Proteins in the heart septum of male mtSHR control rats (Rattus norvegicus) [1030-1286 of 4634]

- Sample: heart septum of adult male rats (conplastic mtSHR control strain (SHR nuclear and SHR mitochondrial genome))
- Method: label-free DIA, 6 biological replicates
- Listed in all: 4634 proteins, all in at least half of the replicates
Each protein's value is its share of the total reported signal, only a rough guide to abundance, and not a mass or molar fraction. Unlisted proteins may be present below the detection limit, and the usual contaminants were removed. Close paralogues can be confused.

| gene | description | amount (ppm) | detected in |
| --- | --- | --- | --- |
| Cox6a1 | Cytochrome c oxidase subunit 6A1, mitochondrial | 61 | 6/6 |
| Nrap | Nebulin-related anchoring protein | 61 | 6/6 |
| Pdf | Peptide deformylase | 61 | 6/6 |
| Psmd8 | 26S proteasome non-ATPase regulatory subunit 8 | 61 | 6/6 |
| Cpeb3 | Cytoplasmic polyadenylation element binding protein 3 | 61 | 6/6 |
| Farsb | Phenylalanine--tRNA ligase beta subunit | 61 | 6/6 |
| Ap2b1 | AP-2 complex subunit beta | 61 | 6/6 |
| Hspa12b | Heat shock protein family A (Hsp70) member 12B | 61 | 6/6 |
| Skp1 | S-phase kinase-associated protein 1 | 61 | 6/6 |
| Bpnt1 | 3'(2'),5'-bisphosphate nucleotidase 1 | 61 | 6/6 |
| Uqcc2 | Ubiquinol-cytochrome-c reductase complex assembly factor 2 | 61 | 6/6 |
| Myl11 | Myosin regulatory light chain 11 | 61 | 5/6 |
| Blvra | Biliverdin reductase A | 60 | 6/6 |
| Mrps27 | Mitochondrial ribosomal protein S27 | 60 | 6/6 |
| Psmb5 | Proteasome subunit beta type-5 | 60 | 6/6 |
| LOC100360940 | Direct IAP-binding protein with low pI | 60 | 6/6 |
| Ccdc141 | Coiled-coil domain-containing protein 141 | 60 | 6/6 |
| Cdc37 | Hsp90 co-chaperone Cdc37 | 60 | 6/6 |
| Nt5e | 5'-nucleotidase | 60 | 6/6 |
| Synj2bp | Synaptojanin-2-binding protein | 59 | 6/6 |
| ENSRNOG00000062392 | Ig-like domain-containing protein | 59 | 6/6 |
| Tmem70 | Transmembrane protein 70 | 59 | 6/6 |
| Sh3kbp1 | SH3 domain-containing kinase-binding protein 1 | 59 | 6/6 |
| Myh10 | Myosin-10 | 59 | 6/6 |
| Erp29 | Endoplasmic reticulum resident protein 29 | 59 | 6/6 |
| Arpc1a | Actin-related protein 2/3 complex subunit 1A | 59 | 6/6 |
| Psmd7 | Proteasome 26S subunit, non-ATPase 7 | 59 | 6/6 |
| Bcam | Basal cell adhesion molecule | 58 | 6/6 |
| Pa2g4 | Proliferation-associated protein 2G4 | 58 | 6/6 |
| Septin7 | Septin-7 | 58 | 6/6 |
| Gstk1 | Glutathione S-transferase kappa 1 | 58 | 6/6 |
| Dnajb4 | DnaJ heat shock protein family (Hsp40) member B4 | 58 | 6/6 |
| Timm8b | Mitochondrial import inner membrane translocase subunit Tim8 B | 58 | 6/6 |
| Nfu1 | NFU1 iron-sulfur cluster scaffold homolog, mitochondrial | 58 | 6/6 |
| ENSRNOG00000064901 | Large ribosomal subunit protein eL21 | 58 | 6/6 |
| Atp6v1b2 | V-type proton ATPase subunit B, brain isoform | 58 | 6/6 |
| Ufm1 | Ubiquitin-fold modifier 1 | 58 | 6/6 |
| Dcxr | L-xylulose reductase | 58 | 6/6 |
| Trim54 | Tripartite motif-containing protein 54 | 57 | 6/6 |
| Coq3 | Ubiquinone biosynthesis O-methyltransferase, mitochondrial | 57 | 6/6 |
| Dnajb6 | DnaJ homolog subfamily B member 6 | 57 | 6/6 |
| Abcb7 | Iron-sulfur clusters transporter ABCB7, mitochondrial | 57 | 6/6 |
| Mtrex | Mtr4 exosome RNA helicase | 57 | 6/6 |
| Bcap29 | B-cell receptor-associated protein | 57 | 6/6 |
| Aamdc | Adipogenesis associated, Mth938 domain containing | 57 | 6/6 |
| Fkbp2 | peptidylprolyl isomerase | 57 | 6/6 |
| Tecr | Very-long-chain enoyl-CoA reductase | 57 | 6/6 |
| Otub1 | Ubiquitin thioesterase OTUB1 | 56 | 6/6 |
| Dynlrb1 | Dynein light chain roadblock-type 1 | 56 | 6/6 |
| Nap1l4 | Nucleosome assembly protein 1-like 4 | 56 | 6/6 |
| Psmc6 | Proteasome 26S subunit, ATPase 6 | 56 | 6/6 |
| Rab6a | Ras-related protein Rab-6A | 56 | 6/6 |
| Rpl34 | Large ribosomal subunit protein eL34 | 56 | 6/6 |
| Sec61b | Protein transport protein Sec61 subunit beta | 56 | 6/6 |
| Cap1 | Adenylyl cyclase-associated protein 1 | 56 | 6/6 |
| Srsf7 | Serine and arginine rich splicing factor 7 | 56 | 6/6 |
| Fus | FUS RNA binding protein | 56 | 6/6 |
| Pter | N-acetyltaurine hydrolase | 56 | 6/6 |
| Tbrg4 | FAST kinase domain-containing protein 4 | 56 | 6/6 |
| Ahsa1 | Activator of Hsp90 ATPase activity 1 | 55 | 6/6 |
| Psmc2 | 26S proteasome regulatory subunit 7 | 55 | 6/6 |
| Vat1 | Synaptic vesicle membrane protein VAT-1 homolog | 55 | 6/6 |
| Arpc3 | Actin-related protein 2/3 complex subunit 3 | 55 | 6/6 |
| Unc45b | Unc-45 myosin chaperone B | 55 | 6/6 |
| Eml1 | Echinoderm microtubule-associated protein-like 1 | 55 | 6/6 |
| Rab18 | Ras-related protein Rab-18 | 55 | 6/6 |
| Slc25a22 | Mitochondrial glutamate carrier 1 | 55 | 6/6 |
| Upp1 | Uridine phosphorylase | 55 | 6/6 |
| Hspb3 | Heat shock protein beta-3 | 55 | 6/6 |
| Lama4 | Laminin subunit alpha 4 | 55 | 6/6 |
| Ube2k | Ubiquitin-conjugating enzyme E2K | 55 | 6/6 |
| Eif4e | Eukaryotic translation initiation factor 4E | 55 | 6/6 |
| Pdk4 | [Pyruvate dehydrogenase (acetyl-transferring)] kinase isozyme 4, mitochondrial | 55 | 6/6 |
| Mycbp2 | RCR-type E3 ubiquitin transferase | 54 | 5/6 |
| Adss1 | Adenylosuccinate synthetase isozyme 1 | 54 | 6/6 |
| Gpt | Alanine aminotransferase 1 | 54 | 6/6 |
| Psmd6 | 26S proteasome non-ATPase regulatory subunit 6 | 54 | 6/6 |
| Eif3f | Eukaryotic translation initiation factor 3 subunit F | 54 | 6/6 |
| Adhfe1 | Hydroxyacid-oxoacid transhydrogenase, mitochondrial | 54 | 6/6 |
| Epb41 | Protein 4.1 | 54 | 6/6 |
| Mfap4 | Microfibril-associated glycoprotein 4-like | 54 | 6/6 |
| Sh3bgrl3 | SH3 domain-binding glutamic acid-rich-like protein 3 | 54 | 6/6 |
| Ctsb | Cathepsin B | 54 | 6/6 |
| Set | Protein SET | 54 | 6/6 |
| Clic1 | Chloride intracellular channel protein 1 | 54 | 6/6 |
| Comt | Catechol O-methyltransferase | 54 | 6/6 |
| Psma5 | Proteasome subunit alpha type-5 | 54 | 6/6 |
| Pam16 | Presequence translocase associated motor 16 | 54 | 6/6 |
| Cbr4 | 3-oxoacyl-[acyl-carrier-protein] reductase | 54 | 6/6 |
| Palld | Palladin | 53 | 6/6 |
| Paics | Bifunctional phosphoribosylaminoimidazole carboxylase/phosphoribosylaminoimidazole succinocarboxamide synthetase | 53 | 6/6 |
| Nlrx1 | NLR family member X1 | 53 | 6/6 |
| Slc25a46 | Mitochondrial outer membrane protein SLC25A46 | 53 | 6/6 |
| Acadsb | Short/branched chain specific acyl-CoA dehydrogenase, mitochondrial | 53 | 6/6 |
| Parvb | Parvin, beta | 53 | 6/6 |
| Nutf2 | Nuclear transport factor 2 | 53 | 6/6 |
| Trdn | Triadin | 53 | 6/6 |
| Mcpt1 | Mast cell protease 1 | 53 | 6/6 |
| Wars1 | Tryptophan--tRNA ligase, cytoplasmic | 53 | 6/6 |
| Eif4g1 | Eukaryotic translation initiation factor 4 gamma, 1 | 53 | 6/6 |
| Psmd3 | Proteasome (Prosome, macropain) 26S subunit, non-ATPase, 3 | 53 | 6/6 |
| Rnpep | Aminopeptidase B | 53 | 6/6 |
| Bgn | Biglycan | 52 | 6/6 |
| Gmfb | Glia maturation factor beta | 52 | 6/6 |
| Pank4 | 4'-phosphopantetheine phosphatase | 52 | 6/6 |
| Kctd12 | Potassium channel tetramerization domain containing 12 | 52 | 6/6 |
| Mrpl12 | Mitochondrial ribosomal protein L12 | 52 | 6/6 |
| Psmd13 | 26S proteasome non-ATPase regulatory subunit 13 | 52 | 6/6 |
| Tmpo | Lamina-associated polypeptide 2, isoform beta | 52 | 6/6 |
| Vps29 | Vacuolar protein sorting-associated protein 29 | 52 | 6/6 |
| Dync1li1 | Cytoplasmic dynein 1 light intermediate chain 1 | 52 | 6/6 |
| Mpi | Mannose-6-phosphate isomerase | 52 | 6/6 |
| Ap2m1 | AP-2 complex subunit mu | 52 | 6/6 |
| Myh11 | Myosin-11 | 52 | 6/6 |
| Mrm2 | rRNA methyltransferase 2, mitochondrial | 51 | 6/6 |
| Rpl27a | Large ribosomal subunit protein uL15 | 51 | 6/6 |
| Tinagl1 | Tubulointerstitial nephritis antigen-like | 51 | 6/6 |
| Bckdk | Branched-chain alpha-ketoacid dehydrogenase kinase | 51 | 6/6 |
| Aldh3a2 | Aldehyde dehydrogenase family 3 member A2 | 51 | 6/6 |
| Isoc1 | Isochorismatase domain-containing protein 1 | 51 | 6/6 |
| Myh14 | Myosin heavy chain 14 | 51 | 6/6 |
| Eif3e | Eukaryotic translation initiation factor 3 subunit E | 51 | 6/6 |
| Pdlim7 | PDZ and LIM domain protein 7 | 51 | 6/6 |
| Supv3l1 | ATP-dependent RNA helicase SUPV3L1, mitochondrial | 51 | 6/6 |
| Sypl1 | Synaptophysin-like 1 | 51 | 6/6 |
| Gart | Trifunctional purine biosynthetic protein adenosine-3 | 51 | 6/6 |
| Serpina4 | Serpin family A member 4 | 51 | 6/6 |
| Plpbp | Pyridoxal phosphate homeostasis protein | 51 | 6/6 |
| Mrps34 | Mitochondrial ribosomal protein S34 | 51 | 6/6 |
| Atad3a | ATPase family AAA domain-containing protein 3A | 51 | 6/6 |
| Tbca | Tubulin-specific chaperone A | 51 | 6/6 |
| Lyrm4 | LYR motif containing 4 | 51 | 6/6 |
| Cpt1a | Carnitine O-palmitoyltransferase 1, liver isoform | 50 | 6/6 |
| Arhgap1 | Rho GTPase activating protein 1 | 50 | 6/6 |
| Dpp4 | Dipeptidyl peptidase 4 | 50 | 6/6 |
| Rsu1 | Ras suppressor protein 1 | 50 | 6/6 |
| Ssr4 | Translocon-associated protein subunit delta | 50 | 6/6 |
| Nid2 | Nidogen-2 | 50 | 6/6 |
| Abca8a | ATP-binding cassette, subfamily A (ABC1), member 8a | 50 | 6/6 |
| Mbnl2 | Muscleblind-like protein 2 | 49 | 6/6 |
| Gsk3b | Glycogen synthase kinase-3 beta | 49 | 6/6 |
| Dctn1 | Dynactin subunit 1 | 49 | 6/6 |
| Hp1bp3 | Heterochromatin protein 1-binding protein 3 | 49 | 6/6 |
| Lypla2 | Acyl-protein thioesterase 2 | 49 | 6/6 |
| Pitrm1 | Presequence protease, mitochondrial | 49 | 6/6 |
| Rars1 | Arginine--tRNA ligase, cytoplasmic | 49 | 6/6 |
| Pls3 | Plastin-3 | 49 | 6/6 |
| Sri | Sorcin | 49 | 6/6 |
| Asah1 | Acid ceramidase | 49 | 6/6 |
| Mfge8 | Lactadherin | 49 | 6/6 |
| Crk | Adapter molecule crk | 49 | 6/6 |
| Clpp | ATP-dependent Clp protease proteolytic subunit | 49 | 6/6 |
| Q6MG12 | Uncharacterized protein C6orf136 homolog | 49 | 6/6 |
| Ppid | Peptidyl-prolyl cis-trans isomerase D | 48 | 6/6 |
| Pecam1 | Platelet endothelial cell adhesion molecule | 48 | 6/6 |
| Ctnna3 | Catenin alpha 3 | 48 | 6/6 |
| Nudc | Nuclear migration protein nudC | 48 | 6/6 |
| Gng5 | Guanine nucleotide-binding protein G(I)/G(S)/G(O) subunit gamma-5 | 48 | 6/6 |
| Hnrnpr | Heterogeneous nuclear ribonucleoprotein R | 48 | 6/6 |
| Calu | Calumenin | 48 | 6/6 |
| Serpinh1 | Serpin H1 | 48 | 6/6 |
| Nt5c2 | Cytosolic purine 5'-nucleotidase | 48 | 6/6 |
| Impdh2 | Inosine-5'-monophosphate dehydrogenase 2 | 48 | 6/6 |
| Hnrnpc | Heterogeneous nuclear ribonucleoprotein C | 48 | 6/6 |
| Itih2 | Inter-alpha-trypsin inhibitor heavy chain 2 | 48 | 6/6 |
| Tars2 | Threonine--tRNA ligase, mitochondrial | 48 | 6/6 |
| Them4 | Acyl-coenzyme A thioesterase THEM4 | 48 | 6/6 |
| Fech | Ferrochelatase | 48 | 6/6 |
| Ivns1abp | Influenza virus NS1A binding protein | 47 | 6/6 |
| Rtca | RNA 3'-terminal phosphate cyclase | 47 | 6/6 |
| Pgm2 | Phosphoglucomutase 2 | 47 | 6/6 |
| Psmd1 | 26S proteasome non-ATPase regulatory subunit 1 | 47 | 6/6 |
| Dnm2 | Dynamin-2 | 47 | 6/6 |
| Myom3 | Myomesin 3 | 47 | 6/6 |
| Rab12 | Ras-related protein Rab-12 | 47 | 6/6 |
| Txlnb | Taxilin beta | 47 | 6/6 |
| Rpia | ribose-5-phosphate isomerase | 47 | 6/6 |
| Lyrm7 | Complex III assembly factor LYRM7 | 47 | 6/6 |
| Gba2 | Non-lysosomal glucosylceramidase | 47 | 6/6 |
| Limch1 | LIM and calponin homology domains 1 | 47 | 6/6 |
| Acox1 | Peroxisomal acyl-coenzyme A oxidase 1 | 47 | 6/6 |
| G3bp1 | G3BP stress granule assembly factor 1 | 47 | 6/6 |
| Dhrs11 | Dehydrogenase/reductase 11 | 47 | 6/6 |
| Trnt1 | tRNA nucleotidyl transferase 1 | 47 | 6/6 |
| Col18a1 | Collagen type XVIII alpha 1 chain | 47 | 6/6 |
| Pitpnb | Phosphatidylinositol transfer protein beta isoform | 47 | 6/6 |
| Apeh | Acylamino-acid-releasing enzyme | 47 | 6/6 |
| Copa | Coatomer subunit alpha | 46 | 6/6 |
| Pura | Transcriptional activator protein Pur-alpha | 46 | 6/6 |
| Eif5 | Eukaryotic translation initiation factor 5 | 46 | 6/6 |
| Taco1 | Translational activator of cytochrome c oxidase 1 | 46 | 6/6 |
| Kng1 | Kininogen-1 | 46 | 6/6 |
| Ces1c | Carboxylesterase 1C | 46 | 6/6 |
| Sdr39u1 | Short chain dehydrogenase/reductase family 39U, member 1 | 46 | 6/6 |
| Echdc3 | Enoyl-CoA hydratase domain-containing protein 3, mitochondrial | 46 | 6/6 |
| Tango2 | Transport and golgi organization 2 homolog | 46 | 6/6 |
| C4b | Complement C4B (Chido blood group) | 46 | 6/6 |
| Psmd2 | 26S proteasome non-ATPase regulatory subunit 2 | 46 | 6/6 |
| Septin11 | Septin-11 | 46 | 6/6 |
| Ddx3x | RNA helicase | 45 | 6/6 |
| Gbp1 | Guanylate binding protein 1 | 45 | 6/6 |
| Tom1 | Target of myb1 membrane trafficking protein | 45 | 6/6 |
| Tns3 | Tensin 3 | 45 | 6/6 |
| Bcl2l13 | BCL2 like 13 | 45 | 6/6 |
| Cops4 | COP9 signalosome complex subunit 4 | 45 | 6/6 |
| Ppp2r5a | Serine/threonine-protein phosphatase 2A 56 kDa regulatory subunit | 45 | 6/6 |
| Acot7 | Cytosolic acyl coenzyme A thioester hydrolase | 45 | 6/6 |
| Cygb | Cytoglobin | 45 | 6/6 |
| Klkb1 | Plasma kallikrein | 45 | 6/6 |
| Eif3c | Eukaryotic translation initiation factor 3 subunit C | 45 | 6/6 |
| Gspt1 | G1 to S phase transition 1 | 45 | 6/6 |
| Plaa | Phospholipase A-2-activating protein | 45 | 6/6 |
| Atp6v1a | H(+)-transporting two-sector ATPase | 45 | 6/6 |
| ENSRNOG00000065952 | Ig-like domain-containing protein | 45 | 6/6 |
| Arf5 | ADP-ribosylation factor 5 | 45 | 6/6 |
| Hnrnph2 | Heterogeneous nuclear ribonucleoprotein H2 | 45 | 6/6 |
| Cavin3 | Caveolae-associated protein 3 | 44 | 6/6 |
| Ftl1/Ripor2 | Ferritin light chain 1 | 44 | 6/6 |
| B2m | Beta-2-microglobulin | 44 | 6/6 |
| Sacm1l | Phosphatidylinositol-3-phosphatase SAC1 | 44 | 6/6 |
| Impa2 | Inositol monophosphatase 2 | 44 | 6/6 |
| Psmd11 | 26S proteasome non-ATPase regulatory subunit 11 | 44 | 6/6 |
| Cd1d | Antigen-presenting glycoprotein CD1d | 44 | 6/6 |
| Armt1 | Damage-control phosphatase ARMT1 | 44 | 6/6 |
| Serbp1 | SERPINE1 mRNA-binding protein 1 | 44 | 6/6 |
| Czib | CXXC motif containing zinc binding protein | 44 | 6/6 |
| Pdcd6ip | Programmed cell death 6-interacting protein | 44 | 6/6 |
| Itih1 | Inter-alpha-trypsin inhibitor heavy chain H1 | 44 | 6/6 |
| Palmd | Palmdelphin | 44 | 6/6 |
| Tom1l2 | Target of myb1 like 2 membrane trafficking protein | 44 | 6/6 |
| Rab21 | Ras-related protein Rab-21 | 44 | 6/6 |
| Armc1 | Armadillo repeat-containing protein 1 | 44 | 6/6 |
| Eloc | Elongin-C | 44 | 6/6 |
| Qars1 | Glutamine--tRNA ligase | 44 | 6/6 |
| Eif3d | Eukaryotic translation initiation factor 3 subunit D | 43 | 6/6 |
| Banf1 | Barrier-to-autointegration factor | 43 | 6/6 |
| Mrps7 | Small ribosomal subunit protein uS7m | 43 | 6/6 |
| Inpp5a | Inositol polyphosphate-5-phosphatase A | 43 | 6/6 |
| Trappc5 | Trafficking protein particle complex subunit 5 | 43 | 6/6 |
| Rpn1 | Dolichyl-diphosphooligosaccharide--protein glycosyltransferase subunit 1 | 43 | 6/6 |
| Cars2 | cysteine--tRNA ligase | 43 | 6/6 |
| Cul5 | Cullin-5 | 43 | 6/6 |
| Nedd4 | E3 ubiquitin-protein ligase NEDD4 | 43 | 6/6 |
| Col4a4 | Collagen, type IV, alpha 4 | 43 | 6/6 |
| Agt | Angiotensinogen | 43 | 6/6 |
| Fis1 | Mitochondrial fission 1 protein | 43 | 6/6 |
| Xpnpep1 | Xaa-Pro aminopeptidase 1 | 43 | 6/6 |
| Dhrs7c | Dehydrogenase/reductase SDR family member 7C | 43 | 6/6 |
| Pgrmc2 | Membrane-associated progesterone receptor component 2 | 43 | 6/6 |
| Mrps23 | Mitochondrial ribosomal protein S23 | 43 | 6/6 |
| Poldip2 | DNA polymerase delta interacting protein 2 | 43 | 6/6 |
| Map3k20 | Mitogen-activated protein kinase kinase kinase 20 | 43 | 6/6 |
| Epdr1 | Mammalian ependymin-related protein 1 | 43 | 6/6 |
| Mrps5 | Small ribosomal subunit protein uS5m | 42 | 6/6 |
| Cd47 | Leukocyte surface antigen CD47 | 42 | 6/6 |
| Atpaf2 | ATP synthase mitochondrial F1 complex assembly factor 2 | 42 | 6/6 |
| LOC690000 | Similar to CG3740-PA | 42 | 6/6 |